**AKAP3 A-kinase (PRKA) anchor protein 3, Sus scrofa [D3K5M3]**

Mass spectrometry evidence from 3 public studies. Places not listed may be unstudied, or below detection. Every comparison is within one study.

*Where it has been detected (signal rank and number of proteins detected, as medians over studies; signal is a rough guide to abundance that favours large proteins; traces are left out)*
- sperm [no. 44 of 1700 (1 study)]
- sperm [no. 45 of 1800 (1 study)]
- proximal colon [no. 1900 of 3500 (1 study)]